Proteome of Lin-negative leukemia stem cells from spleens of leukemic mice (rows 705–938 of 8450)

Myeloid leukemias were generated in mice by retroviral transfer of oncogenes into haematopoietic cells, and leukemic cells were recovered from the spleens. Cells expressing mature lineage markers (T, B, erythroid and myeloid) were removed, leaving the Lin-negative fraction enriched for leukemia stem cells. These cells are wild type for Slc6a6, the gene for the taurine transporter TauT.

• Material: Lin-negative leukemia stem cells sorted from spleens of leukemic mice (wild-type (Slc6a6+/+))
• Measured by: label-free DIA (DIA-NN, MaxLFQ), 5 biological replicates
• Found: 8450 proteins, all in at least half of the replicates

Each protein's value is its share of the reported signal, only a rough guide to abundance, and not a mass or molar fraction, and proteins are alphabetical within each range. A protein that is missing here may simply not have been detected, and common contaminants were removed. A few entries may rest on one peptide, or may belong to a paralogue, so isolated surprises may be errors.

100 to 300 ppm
• Aars1 Alanine--tRNA ligase, cytoplasmic [Q8BGQ7]
• Abcf2 ATP-binding cassette sub-family F member 2 [Q99LE6]
• Abracl Costars family protein ABRACL [Q4KML4]
• Acin1 Apoptotic chromatin condensation inducer in the nucleus [Q9JIX8]
• Acly ATP-citrate synthase [Q91V92]
• Acp1 Low molecular weight phosphotyrosine protein phosphatase [Q9D358]
• Actl6a Actin-like protein 6A [Q9Z2N8]
• Ahsa1 Activator of 90 kDa heat shock protein ATPase homolog 1 [Q8BK64]
• Aimp1 Aminoacyl tRNA synthase complex-interacting multifunctional protein 1 [P31230]
• Aldh18a1 Delta-1-pyrroline-5-carboxylate synthase [Q9Z110]
• Anxa2 Annexin A2 [P07356]
• Anxa7 Annexin A7 [Q07076]
• Ap2b1 AP-2 complex subunit beta [Q9DBG3]
• Apobec3 DNA dC->dU-editing enzyme APOBEC-3 [Q99J72]
• Arcn1 Coatomer subunit delta [Q5XJY5]
• Arl8a ADP-ribosylation factor-like protein 8A [Q8VEH3]
• Asns Asparagine synthetase [glutamine-hydrolyzing] [Q61024]
• Atxn2l Ataxin-2-like protein [Q7TQH0]
• Bcap31 B-cell receptor-associated protein 31 [Q61335]
• Blvrb Flavin reductase (NADPH) [Q923D2]
• Brix1 Ribosome biogenesis protein BRX1 homolog [Q9DCA5]
• Capg Macrophage-capping protein [P24452]
• Cat Catalase [P24270]
• Cbx5 Chromobox protein homolog 5 [Q61686]
• Cd63 CD63 antigen [P41731]
• Cdv3 Protein CDV3 [Q4VAA2]
• Chmp4b Charged multivesicular body protein 4b [Q9D8B3]
• Cisd1 CDGSH iron-sulfur domain-containing protein 1 [Q91WS0]
• Clpp ATP-dependent Clp protease proteolytic subunit, mitochondrial [O88696]
• Cnpy2 Protein canopy homolog 2 [Q9QXT0]
• Copb2 Coatomer subunit beta' [O55029]
• Coro1b Coronin-1B [Q9WUM3]
• Cox7b Cytochrome c oxidase subunit 7B, mitochondrial [P56393]
• Cpox Oxygen-dependent coproporphyrinogen-III oxidase, mitochondrial [P36552]
• Cpsf6 Cleavage and polyadenylation specificity factor subunit 6 [Q6NVF9]
• Csde1 Cold shock domain-containing protein E1 [Q91W50]
• Csnk2a1 Casein kinase II subunit alpha [Q60737]
• Cstf2 Cleavage stimulation factor subunit 2 [Q8BIQ5]
• Ctbp1 C-terminal-binding protein 1 [O88712]
• Ctsg Cathepsin G [P28293]
• Ctsz Cathepsin Z [Q9WUU7]
• Cyb5r3 NADH-cytochrome b5 reductase 3 [Q9DCN2]
• Dck Deoxycytidine kinase [P43346]
• Dcps m7GpppX diphosphatase [Q9DAR7]
• Ddx1 ATP-dependent RNA helicase DDX1 [Q91VR5]
• Ddx17 Probable ATP-dependent RNA helicase DDX17 [Q501J6]
• Ddx18 ATP-dependent RNA helicase DDX18 [Q8K363]
• Ddx27 Probable ATP-dependent RNA helicase DDX27 [Q921N6]
• Dkc1 H/ACA ribonucleoprotein complex subunit DKC1 [Q9ESX5]
• Eci1 Enoyl-CoA delta isomerase 1, mitochondrial [P42125]
• Edf1 Endothelial differentiation-related factor 1 [Q9JMG1]
• Eif1ax Eukaryotic translation initiation factor 1A, X-chromosomal [Q8BMJ3]
• Eif2b4 Translation initiation factor eIF2B subunit delta [Q61749]
• Eif3h Eukaryotic translation initiation factor 3 subunit H [Q91WK2]
• Eif3i Eukaryotic translation initiation factor 3 subunit I [Q9QZD9]
• Eif4g1 Eukaryotic translation initiation factor 4 gamma 1 [Q6NZJ6]
• Eif5 Eukaryotic translation initiation factor 5 [P59325]
• Elob Elongin-B [P62869]
• Erp29 Endoplasmic reticulum resident protein 29 [P57759]
• Esyt1 Extended synaptotagmin-1 [Q3U7R1]
• Etf1 Eukaryotic peptide chain release factor subunit 1 [Q8BWY3]
• Farsb Phenylalanine--tRNA ligase beta subunit [Q9WUA2]
• Fkbp1a Peptidyl-prolyl cis-trans isomerase FKBP1A [P26883]
• Fundc2 FUN14 domain-containing protein 2 [Q9D6K8]
• G6pdx Glucose-6-phosphate 1-dehydrogenase X [Q00612]
• Gcc1 GRIP and coiled-coil domain-containing protein 1 [Q9D4H2]
• Gcn1 Stalled ribosome sensor GCN1 [E9PVA8]
• Gls Glutaminase kidney isoform, mitochondrial [D3Z7P3]
• Gtpbp4 GTP-binding protein 4 [Q99ME9]
• Gzmb Granzyme B(G,H) [P04187]
• H2bc26/H2bu2 Histone H2B type 3-B [Q8CGP0]
• Hadh Hydroxyacyl-coenzyme A dehydrogenase, mitochondrial [Q61425]
• Hcfc1 Host cell factor 1 [Q61191]
• Hcls1 Hematopoietic lineage cell-specific protein [P49710]
• Hnrnpa0 Heterogeneous nuclear ribonucleoprotein A0 [Q9CX86]
• Hnrnph2 Heterogeneous nuclear ribonucleoprotein H2 [P70333]
• Hnrnpr Heterogeneous nuclear ribonucleoprotein R [Q8VHM5]
• Hp1bp3 Heterochromatin protein 1-binding protein 3 [Q3TEA8]
• Hsd17b4 Peroxisomal multifunctional enzyme type 2 [P51660]
• Hsph1 Heat shock protein 105 kDa [Q61699]
• Hyou1 Hypoxia up-regulated protein 1 [Q9JKR6]
• Iars1 Isoleucine--tRNA ligase, cytoplasmic [Q8BU30]
• Idh3b Isocitrate dehydrogenase [Q91VA7]
• Idh3g Isocitrate dehydrogenase [NAD] subunit gamma 1, mitochondrial [P70404]
• Ilf2 Interleukin enhancer-binding factor 2 [Q9CXY6]
• Ilf3 Interleukin enhancer-binding factor 3 [Q9Z1X4]
• Immt MICOS complex subunit Mic60 [Q8CAQ8]
• Ints3 Integrator complex subunit 3 [Q7TPD0]
• Ipo5 Importin-5 [Q8BKC5]
• Ipo7 Importin-7 [Q9EPL8]
• Isyna1 Inositol-3-phosphate synthase 1 [Q9JHU9]
• Itgb2 Integrin beta-2 [P11835]
• Kpna2 Importin subunit alpha-1 [P52293]
• Lap3 Cytosol aminopeptidase [Q9CPY7]
• Lasp1 LIM and SH3 domain protein 1 [Q61792]
• Lgals3bp Galectin-3-binding protein [Q07797]
• Lmna Prelamin-A/C [P48678]
• Lrpprc Leucine-rich PPR motif-containing protein, mitochondrial [Q6PB66]
• Lsm2 U6 snRNA-associated Sm-like protein LSm2 [O35900]
• Lsm4 U6 snRNA-associated Sm-like protein LSm4 [Q9QXA5]
• Lsm8 U6 snRNA-associated Sm-like protein LSm8 [Q6ZWM4]
• Luc7l Putative RNA-binding protein Luc7-like 1 [Q9CYI4]
• Lyar Cell growth-regulating nucleolar protein [Q08288]
• Macroh2a2 Core histone macro-H2A.2 [Q8CCK0]
• Mad2l1 Mitotic spindle assembly checkpoint protein MAD2A [Q9Z1B5]
• Mars1 Methionine--tRNA ligase, cytoplasmic [Q68FL6]
• Mogs Mannosyl-oligosaccharide glucosidase [Q80UM7]
• Mri1 Methylthioribose-1-phosphate isomerase [Q9CQT1]
• Mtarc2 Mitochondrial amidoxime reducing component 2 [Q922Q1]
• Mtor Serine/threonine-protein kinase mTOR [Q9JLN9]
• Myl6 Myosin light polypeptide 6 [Q60605]
• Naa15 N-alpha-acetyltransferase 15, NatA auxiliary subunit [Q80UM3]
• Naa50 N-alpha-acetyltransferase 50 [Q6PGB6]
• Nat10 RNA cytidine acetyltransferase [Q8K224]
• Ncbp1 Nuclear cap-binding protein subunit 1 [Q3UYV9]
• Ncbp2 Nuclear cap-binding protein subunit 2 [Q9CQ49]
• Ndrg3 Protein NDRG3 [Q9QYF9]
• Ndufa2 NADH dehydrogenase [ubiquinone] 1 alpha subcomplex subunit 2 [Q9CQ75]
• Ndufb11 NADH dehydrogenase [ubiquinone] 1 beta subcomplex subunit 11, mitochondrial [O09111]
• Ndufb3 NADH dehydrogenase [ubiquinone] 1 beta subcomplex subunit 3 [Q9CQZ6]
• Ndufb4 NADH dehydrogenase [ubiquinone] 1 beta subcomplex subunit 4 [Q9CQC7]
• Ndufc2 NADH dehydrogenase [ubiquinone] 1 subunit C2 [Q9CQ54]
• Ndufs1 NADH-ubiquinone oxidoreductase 75 kDa subunit, mitochondrial [Q91VD9]
• Ndufs4 NADH dehydrogenase [ubiquinone] iron-sulfur protein 4, mitochondrial [Q9CXZ1]
• Nedd4 E3 ubiquitin-protein ligase NEDD4 [P46935]
• Nfkb1 Nuclear factor NF-kappa-B p105 subunit [P25799]
• Nhsl2 NHS-like protein 2 [B1AXH1]
• Nifk MKI67 FHA domain-interacting nucleolar phosphoprotein [Q91VE6]
• Nmt1 Glycylpeptide N-tetradecanoyltransferase 1 [O70310]
• Nucks1 Nuclear ubiquitous casein and cyclin-dependent kinase substrate 1 [Q80XU3]
• Nudt21 Cleavage and polyadenylation specificity factor subunit 5 [Q9CQF3]
• Nudt5 ADP-sugar pyrophosphatase [Q9JKX6]
• Nup155 Nuclear pore complex protein Nup155 [Q99P88]
• Nup205 Nucleoporin 205 [A0A0J9YUD5]
• Nup50 Nuclear pore complex protein Nup50 [Q9JIH2]
• Nup98 Nuclear pore complex protein Nup98-Nup96 [Q6PFD9]
• Ola1 Obg-like ATPase 1 [Q9CZ30]
• Otub1 Ubiquitin thioesterase OTUB1 [Q7TQI3]
• Oxct1 Succinyl-CoA:3-ketoacid coenzyme A transferase 1, mitochondrial [Q9D0K2]
• Pabpn1 Polyadenylate-binding protein 2 [Q8CCS6]
• Pafah1b1 Platelet-activating factor acetylhydrolase IB subunit beta [P63005]
• Pcnp PEST proteolytic signal-containing nuclear protein [Q6P8I4]
• Pdcd11 Protein RRP5 homolog [Q6NS46]
• Pdcd6 Programmed cell death protein 6 [P12815]
• Pdhb Pyruvate dehydrogenase E1 component subunit beta, mitochondrial [Q9D051]
• Pdia4 Protein disulfide-isomerase A4 [P08003]
• Pdlim5 PDZ and LIM domain protein 5 [Q8CI51]
• Pes1 Pescadillo homolog [Q9EQ61]
• Pfdn2 Prefoldin subunit 2 [O70591]
• Pfkl ATP-dependent 6-phosphofructokinase, liver type [P12382]
• Pgm2 Phosphopentomutase [Q7TSV4]
• Pitpna Phosphatidylinositol transfer protein alpha isoform [P53810]
• Plaa Phospholipase A-2-activating protein [P27612]
• Plec Plectin [Q9QXS1]
• Plrg1 Pleiotropic regulator 1 [Q922V4]
• Ppie Peptidyl-prolyl cis-trans isomerase E [Q9QZH3]
• Ppil1 Peptidyl-prolyl cis-trans isomerase-like 1 [Q9D0W5]
• Ppp1cb Serine/threonine-protein phosphatase PP1-beta catalytic subunit [P62141]
• Ppp2cb Serine/threonine-protein phosphatase 2A catalytic subunit beta isoform [P62715]
• Prpf31 U4/U6 small nuclear ribonucleoprotein Prp31 [Q8CCF0]
• Psmb4 Proteasome subunit beta type-4 [P99026]
• Psmc6 26S proteasome regulatory subunit 10B [P62334]
• Psmd11 26S proteasome non-ATPase regulatory subunit 11 [Q8BG32]
• Psmd6 26S proteasome non-ATPase regulatory subunit 6 [Q99JI4]
• Ptbp1 Polypyrimidine tract-binding protein 1 [P17225]
• Pygl Glycogen phosphorylase, liver form [Q9ET01]
• Rab18 Ras-related protein Rab-18 [P35293]
• Rab2a Ras-related protein Rab-2A [P53994]
• Rab38 Ras-related protein Rab-38 [Q8QZZ8]
• Rab8a Ras-related protein Rab-8A [P55258]
• Rangap1 Ran GTPase-activating protein 1 [P46061]
• Rars1 Arginine--tRNA ligase, cytoplasmic [Q9D0I9]
• Raver1 Ribonucleoprotein PTB-binding 1 [Q9CW46]
• Rbbp4 Histone-binding protein RBBP4 [Q60972]
• Rbm39 RNA-binding protein 39 [Q8VH51]
• Rnh1 Ribonuclease inhibitor [Q91VI7]
• Rpa2 Replication protein A 32 kDa subunit [Q62193]
• Rrbp1 Ribosome-binding protein 1 [Q99PL5]
• Rrp12 RRP12-like protein [Q6P5B0]
• Rtcb RNA-splicing ligase RtcB homolog [Q99LF4]
• Scin Scinderin [Q60604]
• Scp2 Sterol carrier protein 2 [P32020]
• Sdhd Succinate dehydrogenase [ubiquinone] cytochrome b small subunit, mitochondrial [Q9CXV1]
• Sec11a Signal peptidase complex catalytic subunit SEC11A [Q9R0P6]
• Septin2 Septin-2 [P42208]
• Septin9 Septin-9 [Q80UG5]
• Sf3a2 Splicing factor 3A subunit 2 [Q62203]
• Sf3b6 Splicing factor 3B subunit 6 [P59708]
• Slc25a11 Mitochondrial 2-oxoglutarate/malate carrier protein [Q9CR62]
• Slc25a4 ADP/ATP translocase 1 [P48962]
• Slc28a2 Sodium/nucleoside cotransporter 2 [O88627]
• Slc7a5 Large neutral amino acids transporter small subunit 1 [Q9Z127]
• Smarca5 SWI/SNF-related matrix-associated actin-dependent regulator of chromatin subfamily A member 5 [Q91ZW3]
• Smarcc1 SWI/SNF complex subunit SMARCC1 [P97496]
• Snrpb2 U2 small nuclear ribonucleoprotein B'' [Q9CQI7]
• Snrpf Small nuclear ribonucleoprotein F [P62307]
• Snx2 Sorting nexin-2 [Q9CWK8]
• Snx3 Sorting nexin-3 [O70492]
• Spcs1 Signal peptidase complex subunit 1 [Q9D958]
• Spcs3 Signal peptidase complex subunit 3 [Q6ZWQ7]
• Sri Sorcin [Q6P069]
• Srrm1 Serine/arginine repetitive matrix protein 1 [Q52KI8]
• Srrt Serrate RNA effector molecule homolog [Q99MR6]
• Srsf10 Serine/arginine-rich splicing factor 10 [Q9R0U0]
• Srsf5 Serine/arginine-rich splicing factor 5 [O35326]
• Strn Striatin [O55106]
• Sumo1 Small ubiquitin-related modifier 1 [P63166]
• Supt5h Transcription elongation factor SPT5 [O55201]
• Tars1 Threonine--tRNA ligase 1, cytoplasmic [Q9D0R2]
• Tcof1 Treacle protein [O08784]
• Tecr Very-long-chain enoyl-CoA reductase [Q9CY27]
• Tfrc Transferrin receptor protein 1 [Q62351]
• Tgfb1 Transforming growth factor beta-1 proprotein [P04202]
• Thumpd1 THUMP domain-containing protein 1 [Q99J36]
• Tmco1 Calcium load-activated calcium channel [Q921L3]
• Tmed10 Transmembrane emp24 domain-containing protein 10 [Q9D1D4]
• Tmed5 Transmembrane emp24 domain-containing protein 5 [Q9CXE7]
• Tnpo1 Transportin-1 [Q8BFY9]
• Tomm20 Mitochondrial import receptor subunit TOM20 homolog [Q9DCC8]
• Tomm40 Mitochondrial import receptor subunit TOM40 homolog [Q9QYA2]
• Tpp1 Tripeptidyl-peptidase 1 [O89023]
• Tpr Nucleoprotein TPR [F6ZDS4]
• Txnrd1 Thioredoxin reductase 1, cytoplasmic [Q9JMH6]
• Uba2 SUMO-activating enzyme subunit 2 [Q9Z1F9]
• Ube2k Ubiquitin-conjugating enzyme E2 K [P61087]
• Ube2m NEDD8-conjugating enzyme Ubc12 [P61082]
• Ubtf Nucleolar transcription factor 1 [P25976]
• Usp5 Ubiquitin carboxyl-terminal hydrolase 5 [P56399]
• Usp7 Ubiquitin carboxyl-terminal hydrolase 7 [Q6A4J8]
• Vat1 Synaptic vesicle membrane protein VAT-1 homolog [Q62465]
• Vps29 Vacuolar protein sorting-associated protein 29 [Q9QZ88]
• Vps35 Vacuolar protein sorting-associated protein 35 [Q9EQH3]
• Wdr3 WD repeat-containing protein 3 [Q8BHB4]
• Znf207 BUB3-interacting and GLEBS motif-containing protein ZNF207 [Q9JMD0]